Rpl6-ps1 – 60S ribosomal protein L6, Rattus norvegicus

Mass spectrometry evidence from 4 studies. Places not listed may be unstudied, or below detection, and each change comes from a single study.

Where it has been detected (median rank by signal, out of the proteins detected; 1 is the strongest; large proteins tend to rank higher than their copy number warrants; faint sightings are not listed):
- spermatocytes [rank 99 of 4300 (1 study)]
- spermatids [rank 110 of 4200 (1 study)]
- thymus [rank 130 of 3800 (1 study)]
- Sertoli cells [rank 140 of 4400 (1 study)]

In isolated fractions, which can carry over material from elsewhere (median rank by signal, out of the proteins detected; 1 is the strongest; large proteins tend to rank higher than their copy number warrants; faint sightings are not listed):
- L6 myoblasts, membranes [rank 58 of 6200 (1 study)]

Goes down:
- membrane-enriched fraction of rat L6 myoblast cell line differentiated into myotubes; 3 days of differentiation vs undifferentiated myoblasts: 1.5x (n=3)
- membrane-enriched fraction of rat L6 myoblast cell line differentiated into myotubes; 7-day myotubes vs undifferentiated myoblasts: 1.5x (n=3)

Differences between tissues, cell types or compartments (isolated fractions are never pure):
- Rattus norvegicus brain; synaptic vesicle fraction vs synaptosome fraction: 2.4x higher (n=3)